Chdh (Choline dehydrogenase, mitochondrial) in Rattus norvegicus

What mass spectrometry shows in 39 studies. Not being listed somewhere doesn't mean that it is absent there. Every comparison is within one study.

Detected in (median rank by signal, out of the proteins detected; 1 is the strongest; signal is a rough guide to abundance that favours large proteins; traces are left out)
  kidney tubules	rank 160 of 5900 (1 study)
  liver	rank 160 of 3000 (14 studies, middle half 89 to 240)
  glomerulus	rank 270 of 6200 (1 study)
  kidney	rank 250 of 4000 (6 studies, 170 to 400)
  liver microtissues	rank 150 of 880 (1 study)
  primary hepatocytes	rank 320 of 2200 (1 study)
  skeletal muscle	rank 660 of 3400 (1 study)
  INS-1 832/13 cells	rank 680 of 3200 (1 study)
  submandibular gland	rank 860 of 4700 (1 study)
  cochlea	rank 570 of 2000 (1 study)
  spermatids	rank 940 of 4200 (1 study)
  prostate	rank 1000 of 3900 (1 study)
  brain	rank 920 of 2800 (3 studies, 790 to 5500)
  spermatocytes	rank 1300 of 4300 (1 study)
  INS-1 cells	rank 1400 of 5000 (1 study)
  neurointermediate lobe of pituitary	rank 1700 of 7400 (2 studies, 1400 to 2000)
  heart	rank 1500 of 5400 (2 studies, 1100 to 1800)
  Sertoli cells	rank 1500 of 4400 (1 study)
  testis	rank 1700 of 3000 (4 studies, 1300 to 2000)
  trigeminal ganglion	rank 2600 of 4800 (1 study)
  spinal cord	rank 3000 of 5700 (2 studies, 2400 to 3700)
  lung	rank 4600 of 7600 (2 studies, 3200 to 6000)
  INS-1E cells	rank 5500 of 10000 (1 study)

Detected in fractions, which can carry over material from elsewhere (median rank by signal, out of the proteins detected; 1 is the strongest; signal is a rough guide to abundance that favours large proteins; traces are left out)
  kidney, mitochondria	rank 58 of 810 (1 study)
  liver, microsomes	rank 170 of 5400 (1 study)
  spermatids, manchette	rank 200 of 1700 (1 study)
  juxtamedullary renal cortex, depleted of abundant proteins	rank 420 of 1500 (1 study)

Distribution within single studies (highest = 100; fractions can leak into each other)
  liver 100, kidney 47, testis 4, lung 2, down to brain 1
  kidney 100, skeletal muscle 43, testis 10, lung 4
  liver 100, kidney 53, brain 21, testis 10

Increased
  NHE6 knockout vs wild type, in hippocampus of 8.5-month-old male rats: 1.8× (n=7)

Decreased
  thapsigargin 200 nM (24 h) vs untreated, in rat INS-1E insulinoma cells: 1.4× (n=2)
  palmitate 0.4 mM (24 h) vs untreated, in rat INS-1E insulinoma cells: 1.5× (n=2)

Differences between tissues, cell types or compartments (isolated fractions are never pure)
  brain vs liver, in Rattus norvegicus: 4.2× lower (n=3)
  kidney vs lung, in Rattus norvegicus: 31× higher (n=8, technical repeats)
  kidney vs liver, in Rattus norvegicus: 1.7× lower (n=3)
  tubules vs glomeruli, after ex vivo perifusion, in Rattus norvegicus: 2.1× higher (n=3)
  liver vs brain, in Rattus norvegicus: 80× higher (n=8, technical repeats)
  lung vs kidney, in Rattus norvegicus: 26× lower (n=4)
  leg muscle vs kidney, in Rattus norvegicus: 2.2× lower (n=4)
  testis vs liver, both fresh frozen, in Rattus norvegicus: 13× lower (n=4)
  testis vs kidney, in Rattus norvegicus: 9.7× lower (n=4)
  testis vs liver, in Rattus norvegicus: 9.7× lower (n=3)